## ATP-dependent RNA helicase DDX24 (Ddx24) in Mus musculus

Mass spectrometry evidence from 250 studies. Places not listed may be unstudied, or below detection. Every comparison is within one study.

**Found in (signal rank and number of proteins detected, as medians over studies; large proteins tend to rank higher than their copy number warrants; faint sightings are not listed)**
ML-1 cells	#500 of 7000 (1 study)
activated CD4+ T cells	#550 of 4600 (2 studies, 500 to 590)
Th17 cells	#720 of 6000 (1 study)
B16-F10 cells	#860 of 7400 (1 study)
MH22a cells	#830 of 6300 (1 study)
Hepa 1-6 cells	#1100 of 7800 (1 study)
E0771 cells	#1000 of 6000 (1 study)
J774A.1 cells	#1100 of 5900 (1 study)
LM3 cells	#1100 of 5800 (1 study)
T-cell blasts	#910 of 4100 (1 study)
tenocytes	#1100 of 6200 (1 study)
lymph node T cells	#1200 of 7000 (1 study)
naive CD4+ T cells	#960 of 4200 (2 studies, 940 to 980)
BV-2 cells	#1200 of 6200 (3 studies, 800 to 3400)
embryo	#1200 of 5700 (1 study)
blood progenitor cells	#1500 of 8300 (1 study)
head	#1300 of 5800 (1 study)
retinal progenitor cells	#1100 of 4700 (1 study)
pluripotent stem cells	#1400 of 7000 (1 study)
activated B cells	#1500 of 7800 (2 studies, 1100 to 2000)
Th2 cells	#1500 of 7200 (2 studies, 1400 to 1600)
embryonic stem cells	#1300 of 5000 (24 studies, middle half 940 to 1900)
LLC cells	#1300 of 5500 (1 study)
embryo head	#1600 of 7400 (1 study)
immortalized macrophages	#1300 of 4900 (1 study)
BMA3.1A7 cells	#1400 of 5500 (1 study)
Neuro-2a cells	#1600 of 6900 (3 studies, 1300 to 1800)
posterior presomitic mesoderm	#1700 of 7400 (1 study)
gastruloids	#1500 of 5000 (1 study)
N9 microglia	#1700 of 6300 (1 study)
RAW264.7 cells	#1600 of 5300 (3 studies, 1100 to 2300)
CGR8 cells	#1700 of 6000 (1 study)
muscle stem cells	#1800 of 6900 (1 study)
spermatocytes	#1800 of 7000 (1 study)
anterior presomitic mesoderm	#1900 of 7500 (1 study)
Ba/F3 cells	#1600 of 5300 (2 studies, 1600 to 1700)
MutuDC cells	#1800 of 6400 (1 study)
CD8+ T cells	#1900 of 6600 (13 studies, middle half 1200 to 2500)
somites	#2000 of 7500 (1 study)
spermatogonia	#1800 of 5900 (2 studies, 1600 to 2000)
NIH-3T3 cells	#1700 of 5000 (6 studies, 1000 to 2600)
cytotoxic T cells	#1900 of 6600 (5 studies, 1800 to 2100)
γδT17 cells	#1800 of 6100 (1 study)
T cells	#2000 of 6800 (2 studies, 1700 to 2300)
pancreatic cancer organoids	#1700 of 5100 (1 study)
Y1 cells	#1400 of 3400 (1 study)
Pfa1 cells	#1600 of 4100 (1 study)
IMG microglial cells	#2200 of 7700 (2 studies, 1700 to 2800)
cortical GFP-negative cells	#1700 of 4700 (1 study)
colon epithelium (Mus musculus with Citrobacter rodentium)	#2000 of 6300 (1 study)
preCFU-E bone marrow progenitors	#1700 of 4400 (1 study)
neural stem cells	#2000 of 6000 (2 studies, 1600 to 2400)
immortalized bone marrow-derived macrophages	#1700 of 4400 (5 studies, 690 to 1900)
muscle satellite cells	#1400 of 2700 (1 study)
spleen B cells	#2100 of 5900 (2 studies, 1600 to 2500)
CD4+ T cells	#2300 of 7100 (6 studies, 1400 to 2900)
C2C12 cells	#2300 of 7200 (1 study)
iKras PDAC cells	#2000 of 5100 (1 study)
Pfa1 embryonic fibroblasts	#1500 of 2800 (1 study)
MIN6 cells	#2600 of 8300 (1 study)
B cells	#2200 of 6000 (3 studies, 1300 to 2400)
blastocyst	#2100 of 5100 (2 studies, 1300 to 2800)
colon epithelial cells	#2400 of 6800 (3 studies, 1800 to 4000)
thymus	#2800 of 8000 (1 study)
RAW264.7 cells (Mus musculus with Streptococcus suis)	#1600 of 2800 (1 study)
lung tumor	#2100 of 4400 (1 study)
naive CD8+ T cells	#2200 of 4700 (2 studies, 2100 to 2300)
NSC-34 cells	#2500 of 6300 (1 study)
bone marrow-derived macrophages	#2600 of 6500 (3 studies, 2200 to 4000)
MEF cells	#2300 of 5100 (1 study)
fibroblasts	#2600 of 6400 (2 studies, 1900 to 3200)
kidney medullary cells	#2100 of 4200 (1 study)
mIMCD3 cells	#2400 of 5400 (1 study)
bEnd.3 cells	#2500 of 5600 (1 study)
small cell lung cancer cells	#2500 of 5700 (1 study)
primary myoblasts	#2400 of 5000 (2 studies, 1200 to 3700)
round spermatids	#2900 of 7000 (1 study)
lung adenocarcinoma cells	#2600 of 5500 (1 study)
B16 cells	#2600 of 5600 (1 study)
forearm bone	#2800 of 6400 (1 study)
femur	#2800 of 6200 (1 study)
embryonic fibroblasts	#2900 of 6400 (17 studies, middle half 2300 to 3400)
bone marrow pro/pre-B cells	#2300 of 4200 (1 study)
marginal zone B cells	#2500 of 4900 (1 study)
splenic marginal zone B cells	#2500 of 4900 (1 study)
induced regulatory T cells	#2200 of 3800 (1 study)
bone marrow inflammatory monocytes	#3000 of 6700 (1 study)
pre-B cells	#2100 of 3100 (1 study)
CLU177 cells	#2400 of 4100 (1 study)
cancer-associated fibroblasts	#2800 of 5500 (1 study)
intestinal organoids	#2600 of 4600 (1 study)
hepatoma cells	#3500 of 8600 (1 study)
spinal cord macrophages	#3500 of 8400 (1 study)
AML cells	#3000 of 5600 (1 study)
forebrain excitatory neurons	#2700 of 4700 (1 study)
pelvis	#3100 of 6100 (1 study)
fetal liver HSPCs	#2500 of 3800 (1 study)
brown adipose tissue	#3200 of 6300 (2 studies, 2900 to 3600)
pancreatic cancer cells	#3400 of 7100 (1 study)
hepatocytes	#3400 of 7100 (2 studies, 2900 to 3900)
microglia	#3400 of 7000 (3 studies, 420 to 4300)
Hoxb8 progenitor cells	#2900 of 4800 (1 study)
primary neurons	#4000 of 9200 (1 study)
preMegE bone marrow progenitors	#2800 of 4200 (1 study)
spleen	#3800 of 7900 (6 studies, 2200 to 5200)
mini-oocytes	#3300 of 6000 (1 study)
cortical neurons	#4000 of 8600 (1 study)
natural killer cells	#3000 of 4600 (1 study)
retina	#3400 of 5900 (2 studies, 2700 to 4100)
spinal cord stem cell cultures	#3100 of 4900 (1 study)
glomeruli	#4400 of 9700 (1 study)
spinal cord neural stem cells	#3300 of 5400 (1 study)
testis	#4300 of 8900 (2 studies, 3400 to 5100)
neural retina	#3300 of 5300 (1 study)
mast cells	#3700 of 6600 (1 study)
activated splenocytes	#3300 of 5000 (1 study)
peritoneal exudate cells	#3200 of 4700 (1 study)
kidney	#4800 of 11000 (1 study)
calvaria	#3100 of 4600 (1 study)
paw skin	#3900 of 6900 (2 studies, 3400 to 4400)
cortical astrocytes	#3800 of 6500 (1 study)
glomerulus	#3800 of 6300 (3 studies, 3300 to 5500)
striatum	#4500 of 8800 (1 study)
hematopoietic progenitor cells	#3900 of 6600 (1 study)
cortical neurons (Mus musculus with West Nile virus)	#3400 of 4800 (1 study)
visceral adipose tissue	#4500 of 8700 (1 study)
neocortex	#3500 of 5100 (1 study)
intestinal epithelial cells	#4200 of 7300 (1 study)
subcutaneous adipose tissue	#4700 of 8700 (1 study)
liver	#4500 of 7600 (12 studies, middle half 4200 to 4700)
pancreas	#4700 of 7900 (1 study)
podocytes	#4600 of 7400 (1 study)
brain	#5000 of 8500 (4 studies, 1700 to 5600)
cerebral cortex	#5700 of 8600 (1 study)
dorsal root ganglion	#5800 of 8800 (2 studies, 5100 to 6400)
thalamus	#6000 of 8800 (1 study)

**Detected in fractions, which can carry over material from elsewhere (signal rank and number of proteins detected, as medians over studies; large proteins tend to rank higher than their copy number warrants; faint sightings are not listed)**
pluripotent stem cells, chromatin	#360 of 5600 (1 study)
embryonic stem cells, chromatin	#300 of 3500 (5 studies, 260 to 560)
embryonic stem cells, nucleus	#400 of 4900 (2 studies, 320 to 470)
epiblast stem cells, chromatin	#410 of 4000 (1 study)
early differentiated embryonic stem cells, chromatin	#430 of 4200 (1 study)
C2C12 cells, nucleus	#570 of 5800 (1 study)
iKras PDAC cells, RNA-bound proteins (OOPS interface)	#610 of 2200 (1 study)
embryonic stem cells, mitotic chromosomes	#790 of 3100 (1 study)
embryonic stem cells, nuclear extract	#920 of 3800 (1 study)
stem cells, chromatin	#1200 of 4600 (1 study)

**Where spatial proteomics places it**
nucleus	RAW264.7 cells
nucleus, non-chromatin	E14TG2a cells

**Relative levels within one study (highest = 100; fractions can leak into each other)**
blastocyst 100, 8-cell embryo 66, morula 58, 4-cell embryo 34, down to MII oocytes 19
BV-2 cells 100, microglia 43, cultured microglia 14
paw skin 100, dorsal spinal cord 78, dorsal root ganglion 48

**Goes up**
8-cell embryo vs 4-cell embryo — mouse oocytes and preimplantation embryos — 1.9-fold (n=3)
LPS + IL-4 stimulation vs naive — primary B cells from mouse lymph nodes, activated in culture — 4.4-fold (n=3)
anti-CD40 + IL-4 (40 h) vs naive — B cells purified from lymph nodes of adult C57BL/6 mice — 2.3-fold (n=3)
anti-IgM (40 h) vs naive — B cells purified from lymph nodes of adult C57BL/6 mice — 1.7-fold (n=3)
anti-IgM + anti-CD40 (40 h) vs naive — B cells purified from lymph nodes of adult C57BL/6 mice — 2.4-fold (n=3)
anti-IgM + anti-CD40 + IL-4 (40 h) vs naive — B cells purified from lymph nodes of adult C57BL/6 mice — 2.1-fold (n=3)
anti-IgM + IL-4 (40 h) vs naive — B cells purified from lymph nodes of adult C57BL/6 mice — 2-fold (n=3)
blastocyst vs full-grown oocyte — blastocysts from C57BL/6J female x PWK/PhJ male mice, cultured in vitro from 8-cell embryos vs full-grown oocytes of C57BL/6J female mice — quantified only in Blastocyst (n=2)
CD3/CD28 activation for 24 h vs non-stimulated, empty vector — primary CD4+ T cells from mice transduced with an empty vector — 1.8-fold (n=4)
CD3/CD28 activation for 48 h vs non-stimulated, empty vector — primary CD4+ T cells from mice transduced with an empty vector — 2.1-fold (n=4)
CD3/CD28 stimulation for 48 h vs not stimulated, Foxk1 knockout — CD8+ T cells from wild-type mice — 2.1-fold (n=4)
wild-type C. rodentium-attached cells (6 dpi) vs uninfected — EpCAM+ colonic epithelial cells sorted from distal colon of C57BL/6 mice — 1.8-fold (n=3)
CRM12 C. rodentium-attached cells (6 dpi) vs uninfected — EpCAM+ colonic epithelial cells sorted from distal colon of C57BL/6 mice — 1.8-fold (n=3)
CYLD-deficient vs wild-type, day 3 of reprogramming — mouse embryonic fibroblasts and early iPSC colonies during reprogramming with Yamanaka factors — 1.5-fold (n=3)
CYLD-deficient vs wild-type, day 4 of reprogramming — mouse embryonic fibroblasts and early iPSC colonies during reprogramming with Yamanaka factors — 2.3-fold (n=3)
LPS (24 h) vs untreated, in wild type cells — immortalized adult-derived mouse microglial (IMG) cells — 1.5-fold (n=3)
LPS (24 h) vs untreated, in Kdm5b knockout cells — immortalized adult-derived mouse microglial (IMG) cells — 1.6-fold (n=3)
LPS (6 h) vs untreated — immortalized mouse macrophages (wild type) — 1.6-fold (n=3)
LPS (24 h) vs untreated — immortalized mouse macrophages (wild type) — 1.6-fold (n=3)
LPS (24 h) vs untreated, in MARCKS knockout cells — immortalized mouse macrophages with CRISPR MARCKS knockout — 1.9-fold (n=3)
wild-type Citrobacter rodentium infection vs uninfected — intestinal epithelial cells isolated from the colon of mice — 2.6-fold (n=2)
late 2-cell embryo vs late 1-cell embryo — mouse oocytes and preimplantation embryos — quantified only in late 2-cell (n=3)
liver-specific Lonp1 knockout vs wild type — liver of mice — 1.9-fold (n=3)
HCC recurrence vs no recurrence — distant normal liver tissue of mice with hepatocellular carcinoma — 3.1-fold (n=7)
LPS (100 ng/ml, 24 h) vs untrained — macrophages differentiated in culture from mouse Hoxb8 progenitors with M-CSF — 1.7-fold (n=4)
low arginine vs normal arginine medium, both with DMSO — mouse MBEC4 brain microvascular endothelial cells — 1.8-fold (n=3)
osmotic stress (sucrose 450 mosm/L, 24 h) vs control medium, both mock transfected — mouse embryonic fibroblast (MEF) cells — 2-fold (n=5)
osmotic stress (sucrose 450 mosm/L, 24 h) vs control medium, both Bpgm knockdown — mouse embryonic fibroblast (MEF) cells — 2.1-fold (n=5)
CpG vs mock — MutuDC dendritic cell line from mouse — 1.9-fold (n=3)
24 h activation with anti-CD3/CD28 vs resting, young mice — naive CD4+ T cells purified from spleens of mice — 20-fold (n=3)
siRNA knockdown vs negative control siRNA — cultured NG2-positive pericytes from mouse skin — 2.1-fold (n=3)
IL-1β and IL-23 (psoriatic) vs IL-7 alone (homeostatic) — in vitro-expanded IL-17-producing γδ T cells from mouse lymph nodes — 1.5-fold (n=12)

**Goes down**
rapamycin vs no rapamycin, both with anti-IgM + anti-CD40 + IL-4 — primary B cells from mouse lymph nodes, activated in culture — 1.7-fold (n=3)
MYCi361 vs untreated, both activated — primary B cells from mouse lymph nodes — 1.5-fold (n=3)
quizartinib (24 h) vs untreated — mouse Ba/F3 cells expressing FLT3-ITD with the insertion in the juxtamembrane domain — 2.3-fold (n=4)
quizartinib (24 h) vs untreated — mouse Ba/F3 cells expressing FLT3-ITD with the insertion in the tyrosine kinase domain — 2.2-fold (n=4)
midostaurin (100 nM, 24 h) vs untreated — subcellular fractions of mouse Ba/F3 cells expressing FLT3-ITD in the juxtamembrane domain — 2.8-fold (n=4)
Zbed6 knockout vs wild type — C2C12 mouse myoblast cells — 1.6-fold
C. rodentium-attached vs non-attached cells, wild-type infection at 6 dpi — EpCAM+ colonic epithelial cells sorted from distal colon of C57BL/6 mice — 1.9-fold (n=3)
C. rodentium-attached vs non-attached cells, CRM12 infection at 6 dpi — EpCAM+ colonic epithelial cells sorted from distal colon of C57BL/6 mice — 1.5-fold (n=3)
Lonp1 siRNA knockdown vs non-targeting siRNA, both in Clpp knockout cells — immortalized mouse embryonic fibroblasts — 1.5-fold (n=3)
2i + LIF medium vs serum + LIF medium — chromatin purified by SPACE from 46C mouse embryonic stem cells — 2.5-fold (n=2)
mTOR inhibitor (48 h) vs untreated — mouse E14 embryonic stem cells — 1.5-fold (n=3)
differentiated enterocyte-like state (Wnt inhibition with IWP-2) vs crypt-like state (Wnt stimulation with CHIR99021) — mini-gut organoids grown from mouse Lgr5+ intestinal stem cells in Matrigel — 3-fold (n=3)
differentiated (Wnt inhibition, IWP-2) vs crypt-like (Wnt stimulation, CHIR99021) — mini-gut organoids grown in Matrigel from mouse Lgr5+ intestinal stem cells — 3-fold (n=3)
IgE and IL-33 vs untreated — cultured primary mouse mast cells — 1.5-fold (n=4)
IgE, IL-4 and IL-33 vs untreated — cultured primary mouse mast cells — 1.7-fold (n=4)
tirapazamine-resistant subline (kept in 5 µM tirapazamine) vs parental line — mouse MH22a hepatoma cells — 1.4-fold (n=3)
E17 vs E15.5 — polysome fraction from neocortex of CD-1 mice — 1.8-fold (n=3)
ERK inhibitor (24 h) vs DMSO — primary myoblasts isolated from mouse gastrocnemius muscle and expanded in culture — 1.8-fold (n=3)
IFN-γ activation vs resting — phagosomes isolated from RAW264.7 mouse macrophages — 2.3-fold (n=3)

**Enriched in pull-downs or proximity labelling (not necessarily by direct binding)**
FUS pull-down vs control pull-down — affinity pull-downs from cultured mouse cells — 4.2-fold (n=4)
Klf2 pull-down vs control pull-down — nuclear extracts of mouse embryonic stem cells incubated with beads — 2.2-fold (n=2, technical repeats)
EU-labelled vs no-EU control, 0 h of NANOG degradation — EU-RNA click-chemistry pull-downs from mouse embryonic stem cells — 19-fold (n=3)
EU-labelled vs no-EU control, 2 h of NANOG degradation — EU-RNA click-chemistry pull-downs from mouse embryonic stem cells — 12-fold (n=3)
EU-labelled vs no-EU control, 6 h of NANOG degradation — EU-RNA click-chemistry pull-downs from mouse embryonic stem cells — 6.6-fold (n=3)
wild-type SFPQ pull-down vs empty vector — co-immunoprecipitations from mouse N2A cells expressing HA-tagged human SFPQ variants or empty vector — 2-fold (n=4)
altSFPQ pull-down vs empty vector — co-immunoprecipitations from mouse N2A cells expressing HA-tagged human SFPQ variants or empty vector — 2.1-fold (n=4)
FLAG-Trnp1 pull-down vs untagged Trnp1 control — anti-FLAG pull-downs from nuclear extracts of mouse P19 cells expressing Trnp1 — 3.5-fold (n=3)
Flag-EZH1 pull-down vs untagged control — anti-FLAG pull-downs from testis nuclear extracts of adult mice — quantified only in EZH1-Flag (n=3)
EED pull-down from wild-type vs Eed knockout cells — anti-EED pull-downs from mouse trophoblast stem cells — quantified only in wild type (n=3)

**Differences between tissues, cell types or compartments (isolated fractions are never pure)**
GFP-positive interneurons vs GFP-negative cells, both sham — Mus musculus — 4-fold lower (n=6)
dorsal spinal cord vs dorsal root ganglia — Mus musculus — 1.6-fold higher (n=6)
sorted mast cells vs total peritoneal exudate cells — Mus musculus — 2.6-fold lower (n=6)
pDC vs cDC2 — Mus musculus — 1.9-fold lower (n=4)
preCFU-E vs preMegE, both wild type — Mus musculus — 2.6-fold higher (n=3)
TIS vs parental cell lysate — Mus musculus T-cell blasts — 5.7-fold lower (n=3)
exosomes vs parental cell lysate — Mus musculus T-cell blasts — 7-fold lower (n=3)
TIS vs parental cell lysate — Mus musculus T-cell blasts — 150-fold lower (n=3)
exosomes vs parental cell lysate — Mus musculus T-cell blasts — 2.4-fold lower (n=3)

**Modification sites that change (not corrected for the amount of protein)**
S123 phosphorylation (Q9ESV0): JAK2 V617F vs wild-type JAK2, both untreated — mouse Ba/F3 pro-B cells expressing JAK2 — quantified only in V617F untreated (n=4)
S123 phosphorylation (Q9ESV0): 4OHT induction of cRAF-ErT2 (2 h) vs non-induced, both with DMSO — Erk1-knockout, Erk2-null mouse embryonic stem cells expressing analogue-sensitive Erk2 Q103A and inducible cRAF-ErT2 — 1.4-fold lower (n=3)
S170 phosphorylation (Q9ESV0): quizartinib (24 h) vs untreated — mouse Ba/F3 cells expressing FLT3-ITD with the insertion in the juxtamembrane domain — 2-fold lower (n=4)
S170 phosphorylation (Q9ESV0): HBSS starvation (1 h) vs fed DMEM, in ULK1-re-expressing cells — ULK1/ULK2 double knockout mouse embryonic fibroblasts — 2-fold lower (n=5)
S170 phosphorylation (Q9ESV0): day 3 vs day 1 after plating, wild-type Erk1 — mouse NIH3T3 cell clones stably expressing human Erk1 — 2.4-fold lower (n=3)
S170 phosphorylation (Q9ESV0): Fgfr2 lacking exon 18 fused to Bicc1 vs full-length Fgfr2 fused to Bicc1 — mouse NMuMG mammary epithelial cells stably expressing the indicated construct — 1.7-fold higher (n=3)
S288 phosphorylation (Q9ESV0): dexamethasone vs untreated, both unstimulated — mouse 3T3-L1 adipocytes differentiated in culture — 1.9-fold lower (n=4)
S288 phosphorylation (Q9ESV0): quizartinib (24 h) vs untreated — mouse Ba/F3 cells expressing FLT3-ITD with the insertion in the juxtamembrane domain — 4.2-fold lower (n=4)
S288 phosphorylation (Q9ESV0): HBSS starvation (1 h) vs fed DMEM, in ULK1-re-expressing cells — ULK1/ULK2 double knockout mouse embryonic fibroblasts — 1.6-fold lower (n=5)
S288 phosphorylation (Q9ESV0): 450 mOsm/l medium vs 350 mOsm/l control, both at 37 °C — quiescent primary lung fibroblasts from mice, grown to confluence in culture — 1.4-fold lower (n=2)
S288 phosphorylation (Q9ESV0): day 3 vs day 1 after plating, Erk1 R84H — mouse NIH3T3 cell clones stably expressing human Erk1 — 3-fold lower (n=3)
S80 phosphorylation (Q9ESV0): JAK2 V617F vs wild-type JAK2, both untreated — mouse Ba/F3 pro-B cells expressing JAK2 — 1.5-fold higher (n=4)
S80 phosphorylation (Q9ESV0): full-length Fgfr2 overexpression vs GFP — mouse NMuMG mammary epithelial cells stably expressing the indicated construct — 1.5-fold higher (n=4)
S80 phosphorylation (Q9ESV0): Fgfr2 lacking exon 18 overexpression vs GFP — mouse NMuMG mammary epithelial cells stably expressing the indicated construct — 3-fold higher (n=4)
S80 phosphorylation (Q9ESV0): Fgfr2 lacking exon 18 vs full-length Fgfr2 — mouse NMuMG mammary epithelial cells stably expressing the indicated construct — 1.9-fold higher (n=4)
S80 phosphorylation (Q9ESV0): Fgfr2 lacking exon 18 fused to Bicc1 vs full-length Fgfr2 fused to Bicc1 — mouse NMuMG mammary epithelial cells stably expressing the indicated construct — 1.5-fold higher (n=3)
S92 phosphorylation (Q9ESV0): quizartinib (24 h) vs untreated — mouse Ba/F3 cells expressing FLT3-ITD with the insertion in the juxtamembrane domain — 4.5-fold lower (n=4)
S92 phosphorylation (Q9ESV0): HBSS starvation (1 h) vs fed DMEM, in ULK1-re-expressing cells — ULK1/ULK2 double knockout mouse embryonic fibroblasts — 1.7-fold lower (n=5)
S92 phosphorylation (Q9ESV0): etoposide (0.5 µM, 4 h) vs untreated — mouse embryonic stem cells grown in SILAC medium — 1.5-fold lower (n=2)
T856 phosphorylation (Q9ESV0): JAK2 V617F vs wild-type JAK2, both untreated — mouse Ba/F3 pro-B cells expressing JAK2 — quantified only in WT untreated (n=4)
T856 phosphorylation (Q9ESV0): EPO vs untreated, wild-type JAK2 — mouse Ba/F3 pro-B cells expressing JAK2 — quantified only in WT untreated (n=4)
T856 phosphorylation (Q9ESV0): quizartinib (24 h) vs untreated — mouse Ba/F3 cells expressing FLT3-ITD with the insertion in the juxtamembrane domain — 1.7-fold lower (n=4)